## STC2 Stanniocalcin-2 in Homo sapiens [O76061]

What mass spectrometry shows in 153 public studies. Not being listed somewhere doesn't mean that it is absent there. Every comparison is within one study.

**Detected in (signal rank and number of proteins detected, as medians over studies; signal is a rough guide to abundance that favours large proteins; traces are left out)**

* amniotic fluid — no. 560 of 1700 (2 studies, 450 to 680)
* aqueous humor — no. 440 of 940 (4 studies, 410 to 640)
* cerebrospinal fluid — no. 740 of 1300 (5 studies, 600 to 930)
* prostate cancer cells — no. 1700 of 4500 (2 studies, 1300 to 2000)
* prostate cancer organoids — no. 2300 of 7100 (1 study)
* thoracic aorta — no. 2600 of 6800 (1 study)
* RD cells — no. 2300 of 5100 (1 study)
* cancer cell lines — no. 2800 of 7300 (1 study)
* bone marrow mesenchymal progenitor cells — no. 2100 of 3500 (1 study)
* dermal fibroblasts — no. 2700 of 5700 (3 studies, 1300 to 3400)
* MCF7 and T47D cells — no. 3100 of 7400 (1 study)
* mammary xenograft tumor (Homo sapiens with Mus musculus) — no. 3300 of 8100 (1 study)
* MCF7 cells — no. 2300 of 4000 (5 studies, 1800 to 3500)
* stem cell-derived islets — no. 2600 of 4700 (1 study)
* HSMM-C3 cells — no. 2600 of 4100 (1 study)
* T47D cells — no. 3300 of 5900 (1 study)
* PC-3 cells — no. 3800 of 7600 (3 studies, 3100 to 5000)
* HEK293T cells — no. 3800 of 7600 (2 studies, 1700 to 5800)
* BLM cells — no. 4000 of 7700 (1 study)
* Merkel cell carcinoma xenograft tumor (Homo sapiens with Mus musculus) — no. 4700 of 11000 (1 study)
* breast — no. 3900 of 7300 (1 study)
* SNU-423 cells — no. 3700 of 6600 (1 study)
* RPE-1 cells — no. 3100 of 4600 (1 study)
* intestinal epithelial cell monolayers — no. 3600 of 5500 (1 study)
* cerebral organoids — no. 4100 of 6900 (2 studies, 3000 to 5100)
* Hs 578T cells — no. 3900 of 5800 (1 study)
* HT-1080 cells — no. 4800 of 8900 (1 study)
* foreskin fibroblasts — no. 4400 of 7200 (1 study)
* fibroblasts (Homo sapiens with Human betaherpesvirus 5) — no. 4400 of 6900 (1 study)
* Hep3B2.1-7 cells — no. 4400 of 6600 (1 study)
* HFFF-TERT fibroblasts (Homo sapiens with Human betaherpesvirus 5) — no. 4800 of 7800 (1 study)
* breast tumor — no. 4600 of 6700 (1 study)
* NCI-H660 cells — no. 5500 of 9500 (1 study)
* colon organoids — no. 4800 of 6800 (1 study)
* retinal pigment epithelium — no. 5000 of 7100 (1 study)
* iPSC-derived cardiomyocytes — no. 5800 of 8800 (2 studies, 4200 to 7400)
* embryoid bodies — no. 5900 of 9000 (1 study)

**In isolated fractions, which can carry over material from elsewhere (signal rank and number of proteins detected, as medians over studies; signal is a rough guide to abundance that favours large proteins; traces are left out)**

* hTERT-RPE1 cells, culture medium — no. 14 of 540 (1 study)
* glioblastoma cells, culture medium — no. 45 of 2400 (1 study)
* RPE-1 cells, culture medium — no. 26 of 410 (1 study)
* SW480 cells, culture medium — no. 86 of 3700 (2 studies, 83 to 89)
* mesenchymal stem cells, culture medium — no. 45 of 950 (1 study)
* breast cancer cell lines, culture medium — no. 61 of 1500 (1 study)
* ASC52telo cells, extracellular vesicles — no. 98 of 3700 (1 study)
* JEG-3 cells, extracellular vesicles (Homo sapiens with Zika virus) — no. 65 of 1600 (1 study)
* WI-26 fibroblasts, culture medium — no. 73 of 2000 (1 study)
* T-47D cells, extracellular vesicles — no. 45 of 690 (1 study)
* myotubes, culture medium — no. 89 of 2500 (1 study)
* PC-9 cells, culture medium — no. 19 of 110 (1 study)
* stem cells from human exfoliated deciduous teeth, culture medium — no. 89 of 2100 (1 study)
* amniotic mesenchymal stem cells, culture medium — no. 62 of 970 (1 study)
* Man-13 embryonic stem cells, culture medium — no. 97 of 2300 (1 study)
* HS-5 cells, culture medium — no. 100 of 1900 (1 study)
* JEG-3 cells, extracellular vesicles — no. 95 of 1600 (1 study)
* PANC-1 cells, culture medium — no. 100 of 1600 (3 studies, 96 to 340)
* HEK293T cells, culture medium — no. 120 of 1600 (1 study)
* bone marrow mesenchymal stromal cells, culture medium — no. 100 of 1100 (2 studies, 71 to 130)
* adipose-derived mesenchymal stromal cells, culture medium — no. 200 of 3700 (2 studies, 190 to 200)
* cardiac fibroblasts, culture medium — no. 42 of 160 (1 study)
* SW1573 cells, culture medium — no. 100 of 970 (1 study)
* NB-19 cells, culture medium — no. 97 of 750 (1 study)
* HCT116 cells, culture medium — no. 180 of 2400 (2 studies, 120 to 230)
* HCC4006 cells, culture medium — no. 100 of 850 (1 study)
* Kelly cells, culture medium — no. 96 of 690 (1 study)
* fibroblasts, culture medium — no. 88 of 510 (2 studies, 55 to 120)
* dental pulp stem cells, culture medium — no. 200 of 2300 (1 study)
* HUVEC, culture medium — no. 250 of 3100 (1 study)
* HCC4011 cells, culture medium — no. 140 of 850 (1 study)
* HEK293 cells, culture medium — no. 210 of 1900 (2 studies)
* Caco-2 cells, culture medium — no. 230 of 2100 (2 studies, 200 to 250)
* induced pluripotent stem cells, culture medium — no. 200 of 1600 (1 study)
* cancer-associated fibroblasts, culture medium — no. 330 of 4100 (1 study)
* SUIT-2 cells, culture medium — no. 240 of 1900 (1 study)
* H2228 cells, culture medium — no. 200 of 1300 (1 study)
* mesenchymal stromal cells, extracellular vesicles — no. 270 of 2200 (1 study)
* bone marrow mesenchymal stem cells, culture medium — no. 160 of 760 (2 studies, 85 to 240)
* pancreatic stellate cells, culture medium — no. 270 of 2100 (1 study)
* H1975 cells, culture medium — no. 190 of 920 (2 studies, 97 to 280)
* adipose-derived stem cells, culture medium — no. 170 of 700 (1 study)
* N/TERT keratinocytes, culture medium — no. 190 of 740 (1 study)
* H1650 cells, culture medium — no. 200 of 730 (1 study)
* keratinocytes, culture medium — no. 310 of 1600 (1 study)
* amniotic fluid, depleted of abundant proteins (Homo sapiens with Human cytomegalovirus) — no. 240 of 960 (1 study)
* MDA-MB-468 cells, culture medium — no. 410 of 2400 (1 study)
* A549 cells, culture medium — no. 450 of 2900 (2 studies, 81 to 820)
* colorectal cancer organoids, culture medium — no. 510 of 3700 (1 study)
* LoVo cells, culture medium — no. 400 of 2100 (1 study)
* SW480 cells, extracellular vesicles — no. 390 of 2000 (1 study)
* MCF-7 cells, extracellular vesicles — no. 430 of 2100 (3 studies, 200 to 780)
* HNSCC cell lines, culture medium — no. 510 of 3000 (1 study)
* adipocytes, culture medium — no. 390 of 1600 (1 study)
* lung cancer cell lines, culture medium — no. 840 of 4100 (1 study)
* HPDE cells, culture medium — no. 580 of 2000 (1 study)
* colorectal cancer cell lines, culture medium — no. 1000 of 4100 (1 study)
* IMR-90 cells, insoluble fraction — no. 1600 of 7300 (1 study)

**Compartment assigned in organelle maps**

* nucleus (UniProt gives secreted) — NCI-H727 cells
* Golgi apparatus, including endosome and lysosome (UniProt gives secreted) — MCF7 cells
* endoplasmic reticulum (UniProt gives secreted) — HEK293 cells

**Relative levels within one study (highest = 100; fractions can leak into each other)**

* autonomic ganglia cancer cell lines 100, thyroid cancer cells 96, urinary tract cancer cells 37, prostate cancer cell lines 31, down to biliary tract cancer cell lines 4
* BT-549 cells 100, MCF7 cells 27, HCC1937 cells 19, HCC70 cells 19, down to SK-BR-3 cells 11
* T47D cells 100, MCF7 cells 37, HCC1143 cells 20, MDA-MB-157 cells 19, down to CAL-51 cells 14
* BT-549 cells 100, SUM185PE cells 48, HCC2157 cells 41, HCC1937 cells 36, down to MDA-MB-453 cells 23
* NALL-1 cells 100, CCRF-HSB-2 cells 68, SUP-B15 cells 68, NALM-6 cells 64, down to P30-OHKUBO cells 6
* MCF7 cells 100, BLM cells 83, SK-MEL-147 cells 29, LPS141 cells 27, down to NCI-H1975 cells 17
* cancer-associated fibroblasts culture medium 100, lung cancer cell lines culture medium 50, colorectal cancer cell lines culture medium 35, pancreatic cancer cell lines culture medium 19
* NCI-H1975 cells culture medium 100, NCI-H1437 cells culture medium 88, NCI-H23 cells culture medium 24
* GIN28 cells 100, GIN8 cells 27

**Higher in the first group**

* electrical stimulation vs unstimulated — conditioned serum-free medium of human adipose-derived mesenchymal stem cells — 2x (n=3)
* term vs second trimester gestation — extracellular vesicles isolated from human amniotic fluid — 11x (n=6)
* LPS (24 h) vs untreated — differentiated polarized monolayers of human ARPE-19 cells — 1.5x (n=3)
* osteogenic induction for 14 days vs growth medium (day 0), mock control cells — human ASC/TERT1 adipose-derived mesenchymal stem cells carrying an empty vector — quantified only in mock day 14 (n=3)
* 5 µM CdCl2 (24 h) vs untreated — human BEAS-2B bronchial epithelial cells — quantified only in 5 µM Cd (n=6)
* CHIR99021 vs untreated — concentrated conditioned medium of human bone marrow-derived multipotent stromal cells cultured in serum-free medium — 1.5x (n=4)
* 50 µM morphine (24 h) vs untreated — extracellular vesicles released by primary human brain microvascular endothelial cells grown in culture — 1.6x (n=3)
* ancestral SARS-CoV-2 (7 days) vs UV-inactivated ancestral virus — human Calu-3 lung adenocarcinoma cells — 1.9x (n=3)
* ancestral SARS-CoV-2 (7 days) vs not infected — human Calu-3 lung adenocarcinoma cells — 2.5x (n=3)
* alpha variant SARS-CoV-2 (7 days) vs not infected — human Calu-3 lung adenocarcinoma cells — 2.6x (n=3)
* 1% O2 for 24 h then 24 h normoxia vs healthy normoxia — choroid plexus organoids grown from a human stem cell line — 2.4x (n=9)
* microsatellite stable colorectal cancer vs healthy colon — newly synthesized secreted proteins in culture medium of patient-derived colon organoids — 7.2x (n=3)
* covalent PIN1 inhibitor CL41 vs DMSO — cultured human cells — 1.9x (n=2)
* embryoid body differentiation vs undifferentiated stem cells — embryoid bodies differentiated from human H9 embryonic stem cells vs human H9 embryonic stem cells — 2.1x (n=3)
* embryoid body differentiation vs undifferentiated stem cells — embryoid bodies differentiated from human HS980 embryonic stem cells vs human HS980 embryonic stem cells — 1.7x (n=3)
* auxin-induced UPF1 depletion (6 h) vs DMSO — human HCT116 cells with auxin-inducible degron-tagged UPF1 — 3.9x (n=4)
* auxin-induced UPF1 depletion (12 h) vs DMSO — human HCT116 cells with auxin-inducible degron-tagged UPF1 — 5.6x (n=3)
* auxin-induced UPF1 depletion (15 h) vs DMSO — human HCT116 cells with auxin-inducible degron-tagged UPF1 — 6.4x (n=5)
* auxin-induced UPF1 depletion (18 h) vs DMSO — human HCT116 cells with auxin-inducible degron-tagged UPF1 — 5.1x (n=5)
* auxin-induced UPF1 depletion (24 h) vs DMSO — human HCT116 cells with auxin-inducible degron-tagged UPF1 — 10x (n=4)
* 10 µM tebufenpyrad vs DMSO solvent control, 24 h — culture medium of differentiated human HepaRG cells — 3.3x (n=3)
* diclofenac plus interleukin-6 vs interleukin-6 alone — human HepG2 hepatoma cells — 2.1x (n=3)
* diclofenac vs DMSO vehicle — human HepG2 hepatoma cells — 2x (n=3)
* Torin2 (24 h) vs DMSO — human HMC3 microglial cells — 2.5x (n=3)
* RSL3 vs vehicle (DMSO) — human HT-1080 fibrosarcoma cells — 2x (n=3)
* 10 mM FAC vs untreated — human Huh7 hepatoma cells — 3.4x (n=4)
* 10 mM FAC with copper vs untreated — human Huh7 hepatoma cells — 3.6x (n=4)
* replicative senescent vs proliferative, both ATP-supplemented — NP-40-insoluble fraction of human IMR90 lung fibroblasts — 1.5x (n=4)
* day 60 vs day 5 of maturation, cTnC D65A mutant — human iPSC-derived cardiomyocytes — quantified only in D65A day 60 flat (n=3)
* CDS2 knockout vs control sgRNA — human K562 leukemia cells — 3.6x (n=4)
* compound T (48 h) vs DMSO — human LNCaP cells — 2.2x (n=3)
* long-term estrogen-deprived (LTED) vs parental, both serum-starved and unstimulated — human MCF7 breast cancer cells — 3.9x (n=3)
* long-term estrogen-deprived (LTED) cells in their own estrogen-free medium vs parental cells in normal medium — human MCF7 breast cancer cells — 2.6x (n=3)
* tamoxifen-resistant (TAMR) cells with 4-hydroxytamoxifen vs parental cells in normal medium — human MCF7 breast cancer cells — 1.5x (n=3)
* long-term estrogen deprivation vs parental regular medium — human MCF7 breast cancer cells — 3.9x (n=3)
* TR-57 (150 nM, 48 h) vs DMSO vehicle — human MDA-MB-231 triple-negative breast cancer cells — 3.8x (n=11)
* compound T (48 h) vs DMSO — human PC3 cells — 4.7x (n=3)
* 10 µM TBBPA vs DMSO (8 days) — in vitro differentiated human SGBS adipocytes — 4.9x (n=4)
* hypoxia vs normoxia, both at pH 7.4 — human SW1222 colorectal cancer cells — 2.5x (n=3)
* hypoxia vs normoxia, both at pH 6.4 — human SW1222 colorectal cancer cells — 3.9x (n=3)
* GRASP55 knockout vs wild type — secreted proteins in culture medium of human WI-26 fibroblasts — 1.8x (n=4)

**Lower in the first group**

* gefitinib (48 h) vs untreated, both with control siRNA — human A431 epidermoid carcinoma cells — 1.4x (n=3)
* HSL siRNA knockdown vs control GFP siRNA — conditioned medium of human adipocytes differentiated in culture from adipose-derived stem cells — 2.1x (n=8)
* day 43 vs day 0 of differentiation — human cerebral organoids derived from stem cells — 1.7x (n=4)
* subarachnoid hemorrhage vs control — cerebrospinal fluid from human patients — 4.6x (n=4)
* embryoid bodies vs iPSCs — embryoid bodies differentiated from human hi12 iPSCs vs human hi12 induced pluripotent stem cells — 1.5x (n=3)
* Sendai virus (8 h) vs uninfected — human fibroblast cells — 1.6x (n=2)
* indisulam (24 h) vs DMSO — human HCT116 cells — 1.7x (n=6)
* chronic heat stress 39 °C for 4 days vs 37 °C, wild type — human HEK293T cells — 2.2x (n=3)
* chronic heat stress 39 °C for 1 day vs 37 °C, Hsp90α knockout — human HEK293T cells — 2x (n=3)
* TSPAN2 overexpression vs CD63 overexpression — extracellular vesicles from human HEK-293T cells — 2.1x (n=3)
* TSPAN3 overexpression vs CD63 overexpression — extracellular vesicles from human HEK-293T cells — 1.9x (n=3)
* vaccinia virus 12 h vs 18 h mock — human HFFF-TERT fibroblasts — 1.9x (n=3)
* vaccinia virus 18 h vs 18 h mock — human HFFF-TERT fibroblasts — 2.4x (n=3)
* narciclasine (24 h) vs DMSO — human HMC3 microglial cells — 1.8x (n=3)
* DMAG-17 (3 days) vs untreated — proliferative early-passage human IMR90 lung fibroblasts — 2.8x (n=3)
* induced hepatocytes vs iPSCs, both control — induced hepatocytes differentiated from human iPSCs in culture vs human induced pluripotent stem cells — quantified only in iPSC control (n=5)
* TGF-β1 (48 h) vs untreated — culture medium of human kidney PDGFRβ+ mesenchymal cells — 1.4x (n=3)
* TGF-β1 (72 h) vs untreated — culture medium of human kidney PDGFRβ+ mesenchymal cells — 1.5x (n=3)
* differentiation day 1 (24 h) vs proliferating myoblasts (day -1) — immortalized human KM155C25 skeletal muscle satellite cells — 1.9x (n=3)
* differentiation day 2 (48 h) vs proliferating myoblasts (day -1) — immortalized human KM155C25 skeletal muscle satellite cells — 1.3x (n=3)
* differentiation day 3 (72 h) vs proliferating myoblasts (day -1) — immortalized human KM155C25 skeletal muscle satellite cells — 1.5x (n=3)
* differentiation day 4 (96 h) vs proliferating myoblasts (day -1) — immortalized human KM155C25 skeletal muscle satellite cells — 1.8x (n=3)
* ovariectomy with vehicle vs intact mice with vehicle — MM134 human lobular carcinoma cell xenograft tumours grown intraductally in mouse mammary glands — 5.4x (n=5)
* STARD7 shRNA knockdown vs control shRNA — human MCF7 breast cancer cells — 2.5x (n=3)
* PDGFB vs DMSO — conditioned medium of human pancreatic stellate cells — 2.4x (n=3)
* SHP099 vs DMSO — conditioned medium of human pancreatic stellate cells — 2.4x (n=3)
* castration-resistant VCaP-CR vs hormone-naive VCaP tumours — orthotopic tumours from human VCaP prostate cancer cells grown in the prostate of male nude mice — 6x (n=3)
* STAU1 knockdown vs control — human RD embryonal rhabdomyosarcoma cells — 3x (n=3)
* 12 h after enzymatic dissociation vs undissociated monolayer — human induced pluripotent stem cell-derived retinal pigment epithelium monolayers — 1.9x (n=3)
* 48 h after enzymatic dissociation vs undissociated monolayer — human induced pluripotent stem cell-derived retinal pigment epithelium monolayers — 1.6x (n=3)
* palbociclib 6 days vs 2 days — human RPE1 cells arrested in G1 with palbociclib — 1.4x (n=3)
* enlarged cells vs contact-inhibited cells, both in palbociclib for 6 days — human RPE1 cells arrested in G1 with palbociclib — 2.1x (n=3)
* TA shRNA knockdown vs no knockdown, both with doxycycline for 9 days — human WaGa Merkel cell carcinoma cells — quantified only in control (n=3)

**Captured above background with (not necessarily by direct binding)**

* RP11-433J24.5 microprotein pull-down vs FLAG control — anti-FLAG pull-downs from human cells expressing FLAG-tagged constructs — quantified only in RP11-433J24.5 bait (n=3)
* biotinylated glycoproteins vs non-biotinylated background, TECPR2 mutant cells — culture medium of human 293T cells — 7.3x (n=4)
* GPER1-APEX2 with estradiol vs APEX2-NES control — streptavidin pull-downs of biotinylated proteins from human HEK293T cells transiently expressing APEX2 fusion proteins — quantified only in GPER1-APEX2 + E2 (n=3)

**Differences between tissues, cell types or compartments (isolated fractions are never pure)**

* CAF secretome vs colorectal cancer cell secretome — Homo sapiens culture medium — 3.1x higher (n=9)
* supermeres vs extracellular vesicle pellet, 2D culture — conditioned medium of human DiFi colorectal cancer cells — 2.2x higher (n=3)

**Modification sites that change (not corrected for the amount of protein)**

* S250 phosphorylation (O76061): 10% serum (10 min) vs untreated — human BT-474 cells — 12x lower (n=4)
* S285 phosphorylation (O76061): kinase-dead DYRK1A(K188R)-SFB vs wild-type DYRK1A-SFB overexpression — human RPE-1 retinal pigment epithelial cells — 2.4x lower (n=4)